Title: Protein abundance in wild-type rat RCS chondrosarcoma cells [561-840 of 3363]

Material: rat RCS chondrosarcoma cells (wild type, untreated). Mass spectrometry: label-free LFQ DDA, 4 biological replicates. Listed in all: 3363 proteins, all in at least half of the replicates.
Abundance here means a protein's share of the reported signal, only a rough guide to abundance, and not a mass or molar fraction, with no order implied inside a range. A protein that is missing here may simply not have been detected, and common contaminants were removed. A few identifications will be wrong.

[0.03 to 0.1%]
Akr1a1 (Aldo-keto reductase family 1 member A1) [P51635]
Atp6v1a (V-type proton ATPase catalytic subunit A) [D4A133]
Capn6 (Calpain-6) [O88501]
Cars1 (Cysteine--tRNA ligase, cytoplasmic) [G3V9K0]
Eif4e (Eukaryotic translation initiation factor 4E) [P63074]
Eps8l2 (Epidermal growth factor receptor kinase substrate 8-like protein 2) [F7DLY1]
Fads2 (Acyl-CoA 6-desaturase) [Q9Z122]
Fam50a (Family with sequence similarity 50, member A) [G3V9M8]
Farsb (Phenylalanine--tRNA ligase beta subunit) [Q68FT7]
Fkbp3 (Peptidyl-prolyl cis-trans isomerase) [G3V6L9]
Glo1 (Lactoylglutathione lyase) [Q6P7Q4]
Hip1r (Huntingtin interacting protein 1 related) [F1LML7]
Iqgap3 (IQ motif containing GTPase activating protein 3) [D3ZCS4]
Mapk1 (Mitogen-activated protein kinase 1) [P63086]
Mthfd2 (methenyltetrahydrofolate cyclohydrolase) [D4A1Y5]
Opa1 (Dynamin-like GTPase OPA1, mitochondrial) [Q2TA68]
P3h4 (Endoplasmic reticulum protein SC65) [Q64375]
Pabpc4 (Polyadenylate-binding protein) [G3V9N0]
Pcyt1a (Choline-phosphate cytidylyltransferase A) [P19836]
Pfas (Phosphoribosylformylglycinamidine synthase) [D4AB17]
Prps1 (Ribose-phosphate pyrophosphokinase 1) [P60892]
Rab14 (Ras-related protein Rab-14) [P61107]
Rab5c (small monomeric GTPase) [B0BNK1]
Rpl32 (Large ribosomal subunit protein eL32) [P62912]
Septin7 (Septin-7) [Q9WVC0]
Stt3a (Dolichyl-diphosphooligosaccharide--protein glycosyltransferase subunit STT3A) [B4F7C9]
Usp14 (Ubiquitin carboxyl-terminal hydrolase) [A0A0G2JVV5]
Vdac3 (Non-selective voltage-gated ion channel VDAC3) [Q9R1Z0]
Wars1 (Tryptophan--tRNA ligase, cytoplasmic) [Q6P7B0]

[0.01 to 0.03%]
AABR07021955.1 (Delta(14)-sterol reductase LBR) [A0A0G2JU83]
Abce1 (ATP binding cassette subfamily E member 1) [D3ZD23]
Actn1 (Alpha-actinin-1) [Q9Z1P2]
Actr2 (Actin-related protein 2) [Q5M7U6]
Acy1a (Aminoacylase-1A) [Q6AYS7]
Adk (Adenosine kinase) [Q64640]
Aga (N(4)-(Beta-N-acetylglucosaminyl)-L-asparaginase) [P30919]
Aimp1 (Aminoacyl tRNA synthetase complex-interacting multifunctional protein 1) [Q4G079]
Aimp2 (Aminoacyl tRNA synthase complex-interacting multifunctional protein 2) [Q32PX2]
Akr1b1 (Aldo-keto reductase family 1 member B1) [P07943]
Aldh9a1 (4-trimethylaminobutyraldehyde dehydrogenase) [Q9JLJ3]
Alyref (Aly/REF export factor) [D3ZXH7]
Anp32a (Acidic leucine-rich nuclear phosphoprotein 32 family member A) [P49911]
Anxa11 (Annexin) [Q5XI77]
Anxa6 (Annexin A6) [P48037]
Arf1/Arf3 (ADP-ribosylation factor 1) [P84079]
Asah1 (Acid ceramidase) [Q6P7S1]
Atl3 (Atlastin-3) [Q0ZHH6]
Atp13a1 (Endoplasmic reticulum transmembrane helix translocase) [G3V7I3]
Atp1b3 (Sodium/potassium-transporting ATPase subunit beta-3) [Q63377]
Atp2b1 (Plasma membrane calcium-transporting ATPase 1) [P11505]
Atp5f1c (ATP synthase F(1) complex subunit gamma, mitochondrial) [P35435]
Atxn10 (Ataxin-10) [Q9ER24]
Bdh1 (D-beta-hydroxybutyrate dehydrogenase, mitochondrial) [P29147]
Birc6 (Baculoviral IAP repeat-containing 6) [F1LY70]
Bpnt1 (3'(2'),5'-bisphosphate nucleotidase 1) [Q9Z1N4]
Bub3 (BUB3 mitotic checkpoint protein) [Q4FZS2]
Cab39 (Calcium binding protein 39) [A0A0G2JZH0]
Cap1 (Adenylyl cyclase-associated protein 1) [Q08163]
Capns1 (Calpain small subunit 1) [Q64537]
Ccn1 (CCN family member 1) [Q9ES72]
Cdc42 (Cell division control protein 42 homolog) [Q8CFN2]
Cdk2 (Cyclin-dependent kinase 2) [Q63699]
Cdv3 (Protein CDV3 homolog) [Q5XIM5]
Clic4 (Chloride intracellular channel protein 4) [Q9Z0W7]
Clta (Clathrin light chain A) [P08081]
Cndp2 (Cytosolic non-specific dipeptidase) [Q6Q0N1]
Cnn3 (Calponin-3) [P37397]
Cnpy3 (Protein canopy homolog 3) [G3V828]
Cobll1 (Cordon-bleu WH2 repeat protein-like 1) [F1M124]
Col9a2 (Collagen type IX alpha 2 chain) [D3ZNT5]
Comp (Cartilage oligomeric matrix protein) [P35444]
Cops3 (COP9 signalosome complex subunit 3) [Q68FW9]
Cops4 (COP9 signalosome complex subunit 4) [Q68FS2]
Cops5 (COP9 signalosome complex subunit 5) [F7EUU4]
Cpd (Carboxypeptidase D) [Q9JHW1]
Crkl (Crk-like protein) [Q5U2U2]
Csde1 (Cold shock domain-containing protein E1) [P18395]
Csnk2a1 (Casein kinase II subunit alpha) [P19139]
Csnk2a2 (Casein kinase II subunit alpha) [B4F7A9]
Ctnna1 (Catenin alpha-1) [Q5U302]
Ctps1 (CTP synthase) [B1WC02]
Ctsa [Q6AYS3]
Cttn (Src substrate cortactin) [Q66HL2]
Cul4a (Cullin-4A) [B2RYJ3]
Cul7 (Cullin-7) [D3ZEF4]
Cyb5b (Cytochrome b5 type B) [P04166]
Cyb5r3 (NADH-cytochrome b5 reductase 3) [P20070]
Cyrib (Fam49b protein) [B2GUZ9]
Dbi (Acyl-CoA-binding protein) [P11030]
Ddx6 (Probable ATP-dependent RNA helicase DDX6) [D3ZD73]
Dek (Protein DEK) [Q6AXS3]
Dld (Dihydrolipoyl dehydrogenase, mitochondrial) [Q6P6R2]
Dnajb11 (DnaJ homolog subfamily B member 11) [Q6TUG0]
Dnph1 (5-hydroxymethyl-dUMP N-hydrolase) [O35820]
Dpp3 (Dipeptidyl peptidase 3) [O55096]
Dpy30 (Protein dpy-30 homolog) [Q8K3E7]
Dync1li1 (Cytoplasmic dynein 1 light intermediate chain 1) [Q9QXU8]
Ecpas (Ecm29 proteasome adaptor and scaffold) [F1M446]
Efhd2 (EF-hand domain-containing protein D2) [Q4FZY0]
Eif1 (Eukaryotic translation initiation factor 1) [B0K008]
Eif2s2 [Q6P685]
Eif3h (Eukaryotic translation initiation factor 3 subunit H) [Q6P9U8]
Eif3i (Eukaryotic translation initiation factor 3 subunit I) [B0BNA7]
Eif3j (Eukaryotic translation initiation factor 3 subunit J) [A0JPM9]
Eif4b (Eukaryotic translation initiation factor 4B) [Q5RKG9]
Eif4g2 [F1LN59]
Eif5 (Eukaryotic translation initiation factor 5) [Q07205]
Elp1 (Elongator complex protein 1) [Q8VHU4]
Emb (Embigin) [O88775]
Emc1 (ER membrane protein complex subunit 1) [D4A994]
Ergic1 (Endoplasmic reticulum-Golgi intermediate compartment protein) [F1LU48]
Erh (Enhancer of rudimentary homolog) [B2RYQ5]
Etf1 (Eukaryotic peptide chain release factor subunit 1) [Q5U2Q7]
Etfb (Electron transfer flavoprotein subunit beta) [Q68FU3]
F7F163
Fam114a1 (Family with sequence similarity 114, member A1) [D4A777]
Fam120a (Family with sequence similarity 120 member A) [D4AB03]
Fam180a (Family with sequence similarity 180, member A) [D3Z9K6]
Fbl (rRNA 2'-O-methyltransferase fibrillarin) [P22509]
Fen1 (Flap endonuclease 1) [Q5XIP6]
Fn1 (Fibronectin) [P04937]
Galk1 (Galactokinase) [Q5RKH2]
Gbf1 (Golgi brefeldin A resistant guanine nucleotide exchange factor 1) [F1M8X9]
Get3 (ATPase Get3) [G3V9T7]
Gnb2/Gnb4 (Guanine nucleotide-binding protein G(I)/G(S)/G(T) subunit beta-2) [P54313]
Gosr2 (Golgi SNAP receptor complex member 2) [O35165]
Got1 (Aspartate aminotransferase, cytoplasmic) [P13221]
Gps1 (COP9 signalosome complex subunit 1) [P97834]
Gpt2 (alanine transaminase) [A0A0G2JV84]
Gspt1 (G1 to S phase transition 1) [Q6AYD5]
H1-5 (Histone H1.5) [D3ZBN0]
Hadh (Hydroxyacyl-coenzyme A dehydrogenase, mitochondrial) [Q9WVK7]
Hcfc1 (Host cell factor 1) [D3ZN95]
Heatr1 (HEAT repeat-containing protein 1) [D3ZL86]
Hnrnpdl (Heterogeneous nuclear ribonucleoprotein D-like) [Q3SWU3]
Hnrnph1 (Heterogeneous nuclear ribonucleoprotein H) [Q8VHV7]
Hnrnpll (Heterogeneous nuclear ribonucleoprotein L-like) [D4A3E1]
Hprt1 (Hypoxanthine-guanine phosphoribosyltransferase) [P27605]
Hsd17b10 (3-hydroxyacyl-CoA dehydrogenase type-2) [O70351]
Huwe1 (HECT, UBA and WWE domain containing E3 ubiquitin protein ligase 1) [A0A0G2JVW5]
Iars2 (Isoleucine--tRNA ligase, mitochondrial) [A0A0G2K261]
Idh1 (Isocitrate dehydrogenase [NADP] cytoplasmic) [P41562]
Idh3B (Isocitrate dehydrogenase [NAD] subunit beta, mitochondrial) [Q68FX0]
Ikbip (Inhibitor of nuclear factor kappa-B kinase-interacting protein) [Q5EAJ6]
Impdh1 (Inosine-5'-monophosphate dehydrogenase 1) [D3ZLZ7]
Ipo4 (Importin 4) [D4A2D7]
Itpa (Inosine triphosphate pyrophosphatase) [D3ZW55]
Larp1 (La ribonucleoprotein 1, translational regulator) [F1M062]
Lmna (Prelamin-A/C) [P48679]
Lrpap1 (Alpha-2-macroglobulin receptor-associated protein) [Q99068]
M6pr (Cation-dependent mannose-6-phosphate receptor) [Q6AY20]
Macf1 (Microtubule-actin cross-linking factor 1) [D3ZHV2]
Mat2a (S-adenosylmethionine synthase isoform type-2) [P18298]
Matn3 (Matrilin 3) [A0A0G2JYF9]
Mogs (Mannosyl-oligosaccharide glucosidase) [O88941]
Mon2 (Protein MON2 homolog) [D3ZCG3]
Mpst (3-mercaptopyruvate sulfurtransferase) [P97532]
Msh6 (DNA mismatch repair protein) [A0A1W2Q695]
Mt-co2 (Cytochrome c oxidase subunit 2) [P00406]
Mtdh (Protein LYRIC) [Q9Z1W6]
Mthfd1l (Monofunctional C1-tetrahydrofolate synthase, mitochondrial) [B2GUZ3]
Nasp (Nuclear autoantigenic sperm protein) [Q66HD3]
Ncapd2 (Condensin complex subunit 1) [A0A0G2JWH3]
Ndufa13 (NADH dehydrogenase [ubiquinone] 1 alpha subcomplex subunit 13) [D3ZE15]
Ndufa9 (NADH dehydrogenase [ubiquinone] 1 alpha subcomplex subunit 9, mitochondrial) [Q5BK63]
Ndufs1 (NADH-ubiquinone oxidoreductase 75 kDa subunit, mitochondrial) [Q66HF1]
Ndufv1 (NADH dehydrogenase [ubiquinone] flavoprotein 1, mitochondrial) [Q5XIH3]
Nip7 (60S ribosome subunit biogenesis protein NIP7 homolog) [Q9WV50]
Nono (Non-POU domain-containing octamer-binding protein) [Q5FVM4]
Nop56 (Nucleolar protein 56) [Q4KLK7]
Nploc4 (Nuclear protein localization protein 4 homolog) [Q9ES54]
Nqo1 (NAD(P)H dehydrogenase [quinone] 1) [P05982]
Nsf (Vesicle-fusing ATPase) [Q9QUL6]
Nudt21 (Cleavage and polyadenylation specificity factor subunit 5) [Q4KM65]
Nup155 (Nuclear pore complex protein Nup155) [P37199]
Nup205 (Nucleoporin 205) [D4A7R3]
Ogfr (Opioid growth factor receptor) [Q9QXY4]
Ostf1 (Osteoclast-stimulating factor 1) [Q6P686]
P3h1 (Prolyl 3-hydroxylase 1) [Q9R1J8]
Pacsin2 (Protein kinase C and casein kinase substrate in neurons 2 protein) [Q9QY17]
Panx3 (Pannexin-3) [P60572]
Parp1 (Poly [ADP-ribose] polymerase 1) [P27008]
Pck2 (Phosphoenolpyruvate carboxykinase [GTP], mitochondrial) [F1LQJ7]
Pcm1 (Pericentriolar material 1) [G3V7E6]
Pdcd11 (Protein RRP5 homolog) [D3ZNI3]
Pdcd6 (Programmed cell death protein 6) [G3V7W1]
Pdcl3 (Phosducin-like protein 3) [Q4KLJ8]
Pds5a (Sister chromatid cohesion protein PDS5 homolog A) [A4L9P7]
Pds5b (Sister chromatid cohesion protein PDS5 homolog B) [Q6TRW4]
Pgm1 (Phosphoglucomutase-1) [P38652]
Pigs (GPI-anchor transamidase component PIGS) [Q5XI31]
Pip4k2c (Phosphatidylinositol 5-phosphate 4-kinase type-2 gamma) [O88370]
Ppic (Peptidyl-prolyl cis-trans isomerase) [Q6AYQ9]
Ppm1g (Protein phosphatase 1G) [F1LNI5]
Ppp1r12a (Protein phosphatase 1 regulatory subunit 12A) [Q10728]
Ppp2r4 (Serine/threonine-protein phosphatase 2A activator) [B2RYQ2]
Ppp5c (Serine/threonine-protein phosphatase 5) [P53042]
Prep (Prolyl endopeptidase) [O70196]
Prkar2a (cAMP-dependent protein kinase type II-alpha regulatory subunit) [P12368]
Prpf19 (Pre-mRNA-processing factor 19) [Q9JMJ4]
Prrc1 (Protein PRRC1) [Q3T1I4]
Psma3 (Proteasome subunit alpha type-3) [P18422]
Psma4 (Proteasome subunit alpha type-4) [P21670]
Psmb2 (Proteasome subunit beta type-2) [P40307]
Psmb5 (Proteasome subunit beta type-5) [P28075]
Psmc6 (26S proteasome regulatory subunit 10B) [G3V6W6]
Psmd14 [Q4V8E2]
Psme1 (Proteasome activator complex subunit 1) [Q63797]
Pycr3 (Pyrroline-5-carboxylate reductase 3) [Q5PQJ6]
Qsox2 (Sulfhydryl oxidase) [D3ZP13]
Rab11b/Rab11a (Ras-related protein Rab-11B) [O35509]
Rab2a (Ras-related protein Rab-2A) [P05712]
Rbm39 (RNA-binding protein 39) [Q5BJP4]
Rcc2 (Protein RCC2) [F1LVV4]
Rlc-a (Myosin regulatory light chain RLC-A) [P13832]
Rpl29 (Large ribosomal subunit protein eL29) [P25886]
Rpl30 (Large ribosomal subunit protein eL30) [P62890]
Rps15 (Small ribosomal subunit protein uS19) [P62845]
Rps27l (Small ribosomal subunit protein eS27-like) [P24051]
Rrm1 (Ribonucleoside-diphosphate reductase) [Q5U2Q5]
Rrp12 (Ribosomal RNA processing 12) [M0R3M8]
Rsl1d1 (Ribosomal L1 domain-containing protein 1) [A0A0G2JY68]
Ruvbl2 (RuvB-like helicase) [G3V8T5]
S100a6 (Protein S100-A6) [P05964]
Sacm1l (Phosphatidylinositol-3-phosphatase SAC1) [Q9ES21]
Sar1a (small monomeric GTPase) [Q6AY18]
Sarnp (SAP domain-containing ribonucleoprotein) [Q498U4]
Scin (Scinderin) [E9PU64]
Sec22b (Vesicle-trafficking protein SEC22b) [Q4KM74]
Sec23b (Protein transport protein SEC23) [D3ZCT7]
Sec23ip (SEC23-interacting protein) [G3V8Q8]
Sec24d (SEC24 homolog D, COPII coat complex component) [G3V9S9]
Sec61gl2 (Protein transport protein Sec61 subunit gamma) [A0A0G2K7E7]
Septin9 (Septin 9) [F1LN75]
Sf3a1 (Splicing factor 3A subunit 1) [D3ZQM0]
Sf3b3 (Splicing factor 3B subunit 3) [E9PT66]
Slc25a11 (Mitochondrial 2-oxoglutarate/malate carrier protein) [P97700]
Slc25a13 (Electrogenic aspartate/glutamate antiporter SLC25A13, mitochondrial) [F1LZW6]
Slc33a1 (Acetyl-coenzyme A transporter 1) [Q6AYY8]
Slc3a2 (Amino acid transporter heavy chain SLC3A2) [Q794F9]
Snrpd3 (Small nuclear ribonucleoprotein Sm D3) [M0R907]
Snx18 (Sorting nexin) [D3ZZ38]
Sorbs2 (Sorbin and SH3 domain-containing protein 2) [O35413]
Srp68 (Signal recognition particle subunit SRP68) [B2RYI2]
Srp72 (Signal recognition particle subunit SRP72) [D4A7R0]
Srsf6 (Serine/arginine-rich splicing factor 6) [G3V6S8]
Srsf7 (Serine/arginine-rich splicing factor 7) [D4A720]
Ssr1 (Translocon-associated protein subunit alpha) [Q7TPJ0]
Ssr4 (Translocon-associated protein subunit delta) [Q07984]
Tbca (Tubulin-specific chaperone A) [Q6PEC1]
Thrap3 (Thyroid hormone receptor-associated protein 3) [Q5M7V8]
Tiprl (TIP41-like protein) [A2VCX1]
Tkfc (Triokinase/FMN cyclase) [Q4KLZ6]
Tm9sf3 (Transmembrane 9 superfamily member) [D3ZUD8]
Tmed10 (Transmembrane emp24 domain-containing protein 10) [Q63584]
Tmem214 (Transmembrane protein 214) [A1L1L2]
Tmem43 (Transmembrane protein 43) [Q5XIP9]
Tnpo1 (Transportin-1) [F1LQP9]
Tnpo3 (Transportin 3) [D4AAM0]
Tpr (Nucleoprotein TPR) [F1MA98]
Trap1 (Heat shock protein 75 kDa, mitochondrial) [Q5XHZ0]
Trip12 (E3 ubiquitin-protein ligase TRIP12) [F1LP64]
Trnt1 (CCA tRNA nucleotidyltransferase 1, mitochondrial) [Q4VBH2]
Ttll12 (Tubulin tyrosine ligase like 12) [D4A1Q9]
Tubb2a (Tubulin beta-2A chain) [P85108]
Tubg1 (Tubulin gamma-1 chain) [P83888]
Txnl1 (Thioredoxin-like protein 1) [Q920J4]
Txnrd1 (Thioredoxin reductase 1, cytoplasmic) [O89049]
Ube2d3 (Ubiquitin-conjugating enzyme E2 D3) [P61078]
Ube2i (SUMO-conjugating enzyme UBC9) [P63281]
Uqcrc1 (Cytochrome b-c1 complex subunit 1, mitochondrial) [Q68FY0]
Uso1 (General vesicular transport factor p115) [P41542]
Usp15 (Ubiquitin carboxyl-terminal hydrolase 15) [Q9R085]
Utp20 (UTP20 small subunit processome component) [F1LXT3]
Vcl (Vinculin) [P85972]
Vdac2 (Non-selective voltage-gated ion channel VDAC2) [P81155]
Vps4b (vesicle-fusing ATPase) [Q4KLL7]
Xpnpep1 (Xaa-Pro aminopeptidase 1) [O54975]
Xrn2 (5'-3' exoribonuclease) [D4A914]
Ywhah (14-3-3 protein eta) [P68511]